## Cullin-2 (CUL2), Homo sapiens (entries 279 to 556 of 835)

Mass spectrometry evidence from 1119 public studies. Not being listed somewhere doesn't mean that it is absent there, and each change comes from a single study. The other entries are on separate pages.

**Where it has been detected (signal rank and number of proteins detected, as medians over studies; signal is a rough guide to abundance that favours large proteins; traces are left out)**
Calu-3 cells	no. 1900 of 7400 (2 studies, 1700 to 2200)
U937 cells	no. 1700 of 5400 (6 studies, 670 to 2400)
dentate gyrus	no. 1600 of 4900 (1 study)
neural progenitor cells	no. 1900 of 7300 (3 studies, 1600 to 2900)
OVCAR-3 cells	no. 2100 of 8700 (2 studies, 1900 to 2400)
liver endothelial cells	no. 2100 of 8400 (1 study)
stem cell-derived cardiomyocyte aggregates	no. 1400 of 4000 (1 study)
143B cells	no. 1500 of 4500 (1 study)
SNU-387 cells	no. 1800 of 6300 (2 studies, 900 to 2700)
cardiac endothelial cells	no. 2100 of 8400 (1 study)
MOLM-13 cells	no. 1600 of 4800 (4 studies, 890 to 2000)
SK-N-BE(2) cells (Homo sapiens with Human alphaherpesvirus 3)	no. 1700 of 5600 (1 study)
dermal lymphatic endothelial cells	no. 1600 of 4600 (1 study)
tumor	no. 1800 of 6200 (1 study)
endothelial colony forming cells	no. 2100 of 8300 (1 study)
HEK293T cells	no. 1700 of 5500 (41 studies, middle half 1400 to 1900)
lung endothelial cells	no. 2100 of 8500 (1 study)
HFF-1 cells	no. 1900 of 7200 (2 studies, 1500 to 2400)
SU.86.86 cells	no. 2000 of 7900 (1 study)
T cells	no. 1500 of 4400 (5 studies, 820 to 1800)
H9 embryonic stem cells	no. 1600 of 4600 (1 study)
type 2 skeletal muscle fibers	no. 1000 of 1900 (1 study)
embryonic stem cells	no. 2000 of 7200 (5 studies, 1100 to 2200)
SK-MEL-2 cells	no. 2100 of 8000 (1 study)
Caco-2 cells	no. 1600 of 4900 (6 studies, 920 to 2300)
HCT116 cells	no. 1700 of 5400 (32 studies, middle half 1500 to 2000)
brain microvascular endothelial cells	no. 1600 of 4900 (5 studies, 1300 to 2800)
proximal tubular epithelial cells	no. 1800 of 6400 (1 study)
nasal mucosa	no. 1500 of 4000 (1 study)
esophagus	no. 1800 of 5900 (2 studies, 1400 to 2200)
H460 cells	no. 1900 of 6500 (1 study)
HCC1937 cells	no. 1500 of 4100 (1 study)
blood outgrowth endothelial cells	no. 2100 of 8300 (1 study)
SCaBER cells	no. 1700 of 5400 (1 study)
HEK293A cells	no. 1500 of 4400 (1 study)
HSMM-C3 cells	no. 1500 of 4100 (1 study)
RS4;11 cells	no. 1800 of 5800 (1 study)
bone marrow stromal stem cells	no. 1400 of 3700 (1 study)
A2780 cells	no. 2000 of 7300 (3 studies, 1900 to 2500)
blood neutrophils	no. 1500 of 4000 (7 studies, 600 to 2400)
iPSC-derived cardiac cells	no. 2000 of 6800 (1 study)
SK-MEL-239 cells	no. 1600 of 4700 (1 study)
occipital artery	no. 1500 of 4200 (1 study)
Caki-2 cells	no. 1400 of 3300 (1 study)
JJN-3 cells	no. 2200 of 8400 (1 study)
white matter	no. 1400 of 3600 (3 studies, 760 to 1700)
EOL-1 cells	no. 1800 of 5900 (1 study)
PLB-985 cells	no. 1800 of 5900 (1 study)
pancreatic duct-like organoids	no. 1700 of 5200 (2 studies, 1600 to 1800)
patient-derived tumoroids	no. 1900 of 6600 (1 study)
iPSC-derived cardiomyocyte differentiation culture	no. 1600 of 4400 (1 study)
LX-2 cells	no. 2000 of 7300 (2 studies, 1400 to 2700)
Huh7 cells	no. 2000 of 7200 (11 studies, middle half 1500 to 2800)
sperm	no. 1700 of 5000 (5 studies, 940 to 2600)
kidney tubulointerstitium	no. 2000 of 6800 (1 study)
HPAC cells	no. 1900 of 6100 (1 study)
gastric cancer cell lines	no. 2100 of 7500 (1 study)
QH cells	no. 1400 of 3500 (1 study)
Panc 10.05 cells	no. 1800 of 5500 (1 study)
PL-21 cells	no. 1800 of 5700 (1 study)
THP-1 cells	no. 1700 of 4800 (17 studies, middle half 1300 to 1800)
meninges	no. 1300 of 2800 (2 studies, 1200 to 1300)
bronchial epithelial cells (Homo sapiens with Severe acute respiratory syndrome-related coronavirus)	no. 1800 of 5400 (1 study)
RD cells (Homo sapiens with Enterovirus A71)	no. 1200 of 2600 (1 study)
KG-1a cells	no. 1900 of 6000 (1 study)
bronchial epithelial cells	no. 1800 of 5500 (1 study)
liver spheroids	no. 1900 of 5900 (1 study)
MNT-1 cells	no. 1800 of 5800 (2 studies, 1800 to 1900)
neuroblastoma cells	no. 1500 of 3800 (1 study)
dorsolateral prefrontal cortex	no. 1300 of 2800 (1 study)
WI-38 cells	no. 1200 of 2500 (1 study)
bone marrow reticulocytes	no. 1000 of 1700 (1 study)
SK-HEP-1 cells	no. 1500 of 3600 (1 study)
MCF-7 cells	no. 1700 of 4700 (29 studies, middle half 1000 to 2000)
Mono-Mac-6 cells	no. 1900 of 6000 (1 study)
SD-1 cells	no. 1800 of 5700 (1 study)
OCI-AML5 cells	no. 1900 of 5900 (1 study)
myoblasts	no. 1300 of 2700 (2 studies, 1200 to 1400)
Huh1 cells	no. 1900 of 5900 (2 studies, 1400 to 2300)
thyroid	no. 1100 of 1900 (1 study)
skin organoid epidermis	no. 2100 of 7100 (1 study)
RC-K8 cells	no. 2200 of 7800 (1 study)
SW480 cells	no. 2000 of 6900 (7 studies, 950 to 4100)
temporal artery	no. 1600 of 4200 (1 study)
enteroids	no. 2000 of 6300 (1 study)
92-1 cells	no. 1300 of 2900 (1 study)
AMO-1 cells	no. 1600 of 3900 (2 studies, 1500 to 1600)
tumor-associated macrophages	no. 1700 of 4700 (2 studies, 1500 to 1900)
SEM cells	no. 2200 of 8100 (1 study)
A375 cells	no. 1900 of 6000 (13 studies, middle half 1100 to 2200)
HMEC-1 cells	no. 1400 of 3300 (1 study)
NCI-H292 cells	no. 1900 of 6000 (1 study)
SiHa cells (Homo sapiens with Human papillomavirus type 16)	no. 1600 of 3900 (1 study)
MV4-11 cells	no. 2000 of 6300 (6 studies, 1200 to 2700)
ML-2 cells	no. 1900 of 5800 (1 study)
A549 cells (Homo sapiens with Influenza B virus)	no. 1800 of 5300 (1 study)
ECRF24 cells	no. 1500 of 3300 (1 study)
low-grade serous ovarian carcinoma cell lines	no. 1900 of 5500 (1 study)
Huh-7 Lunet cells	no. 1300 of 2700 (1 study)
breast tumor	no. 1600 of 4100 (3 studies, 1400 to 1800)
OV231 cells	no. 2200 of 7200 (1 study)
EGI-1 cells	no. 1900 of 5800 (1 study)
OE33 cells	no. 1700 of 4600 (2 studies, 1700 to 1800)
synovial fibroblasts	no. 2000 of 6000 (1 study)
stem cell-derived cerebral organoids	no. 1900 of 5600 (1 study)
podocytes	no. 1400 of 2900 (1 study)
786-O cells	no. 1200 of 2200 (1 study)
exocrine pancreas parenchyma	no. 2000 of 5900 (1 study)
astrocytes (Homo sapiens with Severe acute respiratory syndrome coronavirus 2)	no. 1900 of 5600 (1 study)
OCI-AML2 cells	no. 1900 of 5200 (2 studies, 1800 to 1900)
prostate cancer cells	no. 2500 of 9600 (1 study)
ME-1 cells	no. 2000 of 5800 (1 study)
HBEC3-KT cells	no. 1800 of 4600 (1 study)
adipocytes	no. 1600 of 3700 (2 studies, 1300 to 1900)
SW620 cells	no. 2100 of 6700 (4 studies, 1500 to 2400)
RD cells	no. 2300 of 7700 (2 studies)
A549 cells (Homo sapiens with Influenza A virus)	no. 2200 of 7100 (4 studies, 1700 to 2600)
AsPC-1 cells	no. 1900 of 5300 (2 studies)
skeletal muscle	no. 1500 of 3200 (7 studies, 860 to 2300)
VCaP cells	no. 2100 of 6300 (2 studies, 1600 to 2500)
astrocytes (Homo sapiens with Human immunodeficiency virus 1 with Severe acute respiratory syndrome coronavirus 2)	no. 1900 of 5600 (1 study)
hCMEC/D3 cells	no. 1900 of 5500 (2 studies, 820 to 3000)
intestinal epithelial cell monolayers	no. 1900 of 5500 (1 study)
pericytes	no. 2100 of 6500 (1 study)
RH36 cells	no. 1700 of 4300 (1 study)
PEO1 cells	no. 2100 of 6300 (1 study)
skin fibroblasts	no. 1800 of 4500 (6 studies, 1100 to 2800)
iPSC-derived cortical neurons	no. 1900 of 5500 (2 studies, 670 to 3200)
HT-29 cells	no. 2300 of 7500 (5 studies, 1500 to 2700)
bone marrow plasma cells	no. 1900 of 4900 (2 studies, 1200 to 2500)
SNU-C5 cells (Homo sapiens with Escherichia coli)	no. 2500 of 9100 (1 study)
cardiac fibroblasts	no. 1500 of 3200 (2 studies, 1400 to 1600)
ACHN cells	no. 1500 of 3400 (1 study)
type 1 skeletal muscle fibers	no. 1200 of 1900 (1 study)
astrocytes	no. 1700 of 4000 (2 studies, 1600 to 1800)
Ewing sarcoma cells	no. 2300 of 7300 (1 study)
IMR-90 cells	no. 2300 of 7500 (1 study)
ovarian carcinoma	no. 1800 of 4400 (1 study)
iPSC-derived neurons	no. 2200 of 6800 (6 studies, 1200 to 2700)
right ventricle myocardium	no. 1400 of 2600 (1 study)
IGROV1 cells	no. 1900 of 5200 (1 study)
CD3+ T cells	no. 1500 of 3100 (1 study)
cerebral organoids	no. 2100 of 6100 (7 studies, 1300 to 3800)
ERα-CALUX cells	no. 1800 of 4700 (1 study)
A549 cells	no. 2200 of 6700 (22 studies, middle half 1400 to 2600)
KARPAS-45 cells	no. 1500 of 3400 (1 study)
keratinocytes	no. 1700 of 4100 (6 studies, 960 to 2700)
skin-derived mast cells	no. 1700 of 4100 (1 study)
breast	no. 2200 of 6600 (2 studies, 1500 to 2800)
OCI-AML3 cells	no. 1800 of 4300 (3 studies, 1500 to 1900)
iPS cells	no. 1700 of 3800 (4 studies, 1400 to 2800)
MM6 cells	no. 2100 of 5900 (1 study)
HEL cells	no. 2000 of 5500 (1 study)
H1299 cells	no. 2300 of 7300 (3 studies, 1600 to 2500)
LOUCY cells	no. 1600 of 3600 (1 study)
T24 cells	no. 1800 of 4400 (4 studies, 670 to 2400)
HFE cells	no. 1100 of 1700 (1 study)
right atrial appendage	no. 1700 of 3900 (1 study)
ACH-3P cells	no. 1400 of 2600 (1 study)
BE(2)-C cells	no. 2000 of 5400 (2 studies, 1500 to 2600)
monocyte-derived macrophages	no. 1800 of 4300 (9 studies, middle half 1500 to 1900)
trophectoderm stem cells	no. 1500 of 3000 (1 study)
Merkel cell carcinoma xenograft tumor (Homo sapiens with Mus musculus)	no. 2800 of 11000 (1 study)
HMy2.C1R cells	no. 2400 of 7700 (1 study)
RPTEC/TERT1 cells	no. 1600 of 3300 (2 studies, 1400 to 1800)
HCT-15 cells	no. 2000 of 5400 (1 study)
THP-1 cells (Homo sapiens with Mycobacterium marinum)	no. 1500 of 3100 (1 study)
brain	no. 2000 of 5100 (3 studies, 1600 to 2600)
iPSC-derived cardiomyocytes	no. 2100 of 6000 (7 studies, 1300 to 3700)
coronary artery endothelial cells	no. 1700 of 3900 (4 studies, 1100 to 3000)
brainstem	no. 1800 of 4000 (1 study)
conventional CD4+ T cells	no. 1500 of 3000 (1 study)
HepG2 cells	no. 2200 of 6400 (18 studies, middle half 1600 to 2900)
tumor interstitial fluid	no. 1300 of 2200 (1 study)
HL-60 cells	no. 2100 of 5500 (4 studies, 1300 to 2200)
macrophages	no. 1700 of 3600 (2 studies, 1500 to 1800)
iPSC-derived midbrain dopaminergic neurons	no. 2300 of 6800 (2 studies, 1900 to 2700)
melanoma	no. 2400 of 7400 (2 studies, 1800 to 3000)
anterior lens capsule	no. 2100 of 5500 (1 study)
skeletal muscle myotubes	no. 1600 of 3400 (2 studies, 1100 to 2200)
H4 cells	no. 2000 of 5100 (1 study)
mature monocyte-derived dendritic cells (Homo sapiens with human herpesvirus 2)	no. 1800 of 3800 (1 study)
MUTZ-3 cells	no. 1800 of 4200 (1 study)
pericytes (Homo sapiens with Human immunodeficiency virus 1 with Severe acute respiratory syndrome coronavirus 2)	no. 2300 of 6500 (1 study)
SNU-C5 cells	no. 2500 of 8000 (1 study)
neuroepithelial stem cells	no. 1600 of 3200 (1 study)
IMR-32 cells	no. 1600 of 3200 (1 study)
gingival fibroblasts (Homo sapiens with Human alphaherpesvirus 1)	no. 2000 of 5200 (1 study)
PSN1 cells	no. 2700 of 8900 (1 study)
colon cancer cells	no. 2200 of 6100 (1 study)
Tig120 fibroblasts	no. 1700 of 3500 (1 study)
NCI-H1650 cells	no. 1700 of 3300 (1 study)
MOLT-16 cells	no. 1700 of 3400 (1 study)
KGN cells	no. 1800 of 4100 (3 studies, 1500 to 1900)
PEER cells	no. 1700 of 3400 (1 study)
LN-229 cells	no. 1600 of 2900 (1 study)
hepatic stellate cells	no. 2300 of 6400 (1 study)
AC16 cells (Homo sapiens with Severe acute respiratory syndrome coronavirus 2)	no. 1900 of 4400 (1 study)
monocyte-derived mature dendritic cells	no. 1800 of 3900 (1 study)
perirhinal cortex	no. 2000 of 4900 (1 study)
HSB-2 cells	no. 1700 of 3300 (1 study)
metastatic pancreatic ductal adenocarcinoma tumor	no. 2400 of 7000 (1 study)
sonicate fluid	no. 1500 of 2700 (1 study)
granulosa cells	no. 1800 of 4000 (4 studies, 1600 to 2600)
CD8+ T cell clones	no. 1600 of 2800 (1 study)
cholangiocytes	no. 2500 of 7500 (1 study)
skeletal muscle fibers	no. 1300 of 2100 (4 studies, 1300 to 1400)
DU145 cells	no. 2300 of 6200 (2 studies, 2100 to 2500)
RPMI-8226 cells	no. 2300 of 6200 (2 studies, 2000 to 2700)
iPSC-derived podocytes	no. 1700 of 3400 (1 study)
DKFZ-BT66 cells	no. 2200 of 5700 (1 study)
H441 cells	no. 2600 of 7700 (2 studies, 2100 to 3100)
epidermis	no. 1500 of 2400 (2 studies, 1200 to 1700)
bone marrow mesenchymal stromal cells	no. 2100 of 4800 (2 studies, 1800 to 2300)
HepAD38 cells	no. 2000 of 4400 (1 study)
infected red blood cells (Plasmodium falciparum with Homo sapiens)	no. 1300 of 1900 (1 study)
CCRF-CEM cells	no. 1800 of 3600 (1 study)
cortical plate	no. 1500 of 2600 (1 study)
SH-SY5Y cells	no. 2600 of 7500 (12 studies, middle half 2300 to 2600)
monocyte-derived mature dendritic cells (Homo sapiens with Human alphaherpesvirus 2)	no. 1800 of 3900 (1 study)
SW1463 cells	no. 2800 of 8600 (1 study)
2102Ep cells	no. 1700 of 3200 (1 study)
neutrophils	no. 1600 of 3100 (4 studies, 1400 to 2100)
pancreatic cancer cells	no. 2400 of 6300 (3 studies, 2100 to 2400)
UPMD2 cells	no. 1700 of 3200 (1 study)
pericytes (Homo sapiens with Severe acute respiratory syndrome coronavirus 2)	no. 2400 of 6500 (1 study)
bone marrow mesenchymal progenitor cells	no. 1800 of 3500 (1 study)
CD4+ CAR-T cells	no. 2200 of 5100 (1 study)
MD55A3 cells	no. 2600 of 7700 (1 study)
skull	no. 2000 of 4200 (2 studies, 1400 to 2500)
chronic lymphocytic leukemia cells	no. 1900 of 3800 (3 studies, 1700 to 2800)
circulating osteoprogenitor cells	no. 1600 of 2900 (1 study)
DKFZ-BT40 cells	no. 2300 of 5600 (1 study)
tear fluid	no. 1700 of 3000 (3 studies, 1100 to 1900)
A375R cells	no. 2300 of 5600 (1 study)
liver	no. 2100 of 4900 (14 studies, middle half 1900 to 2600)
NCI-H1975 cells	no. 2300 of 5500 (2 studies, 1800 to 2700)
regulatory T cells	no. 1700 of 3100 (1 study)
glioblastoma cells	no. 2500 of 6800 (4 studies, 2100 to 3800)
HK-2 cells (Homo sapiens with Severe acute respiratory syndrome coronavirus 2)	no. 2000 of 4300 (1 study)
cytotrophoblast progenitor cells	no. 1600 of 2900 (1 study)
coronary artery smooth muscle cells	no. 1800 of 3600 (2 studies, 1500 to 2200)
mature monocyte-derived dendritic cells (Homo sapiens with human herpesvirus 1)	no. 1900 of 3800 (1 study)
right atrium	no. 2200 of 5200 (2 studies, 1900 to 2500)
left atrium	no. 2200 of 5300 (1 study)
kidney organoids	no. 2000 of 4200 (1 study)
CaOV3 cells	no. 2200 of 5000 (1 study)
iPSC-derived macrophages	no. 2100 of 4500 (4 studies, 1200 to 3000)
monocyte-derived mature dendritic cells (Homo sapiens with Human alphaherpesvirus 1)	no. 1900 of 3900 (1 study)
MKN cells	no. 1500 of 2200 (1 study)
SF188 cells	no. 1600 of 2800 (1 study)
left ventricle myocardium	no. 1600 of 2700 (1 study)
AML cells	no. 2400 of 5800 (4 studies, 1500 to 3200)
A431/CCKBR cells	no. 1800 of 3500 (1 study)
MCF7-TR cells	no. 1700 of 3100 (1 study)
hTERT-BJ-5ta fibroblasts	no. 1500 of 2300 (1 study)
Burkitt lymphoma tumor	no. 2200 of 4900 (1 study)
left ventricle	no. 2200 of 5000 (5 studies, 1900 to 2600)
monocytes (Homo sapiens with Zika virus)	no. 1700 of 2800 (1 study)
A549 cells (Homo sapiens with Severe acute respiratory syndrome coronavirus 2)	no. 2100 of 4500 (3 studies, 1300 to 2500)
skin mast cells	no. 1700 of 2900 (1 study)
acute myeloid leukemia cells	no. 2100 of 4300 (1 study)
iPSC-derived dopaminergic neurons	no. 2900 of 8800 (1 study)
CFPAC-1 cells	no. 1500 of 2300 (1 study)
HEK293T cells (Homo sapiens with Severe acute respiratory syndrome coronavirus 2)	no. 2300 of 5200 (1 study)
colon	no. 2100 of 4400 (6 studies, 1300 to 3000)
NB4 cells	no. 2400 of 6000 (1 study)
activated CD4+ T cells	no. 1800 of 3400 (1 study)
olfactory bulb	no. 1700 of 3000 (2 studies, 1700 to 1800)
monocytes	no. 1700 of 2800 (1 study)
NIH:OVCAR-3 cells	no. 2200 of 4900 (1 study)
pluripotent stem cells	no. 2400 of 5600 (1 study)
NLF cells	no. 1900 of 3600 (1 study)
leukemic stem/progenitor cells	no. 2800 of 7800 (1 study)
hematopoietic stem cells	no. 1900 of 3500 (1 study)
pancreatic stroma	no. 2300 of 5300 (1 study)
skin	no. 2100 of 4200 (6 studies, 710 to 2500)
SUP-T1 cells	no. 1800 of 3100 (1 study)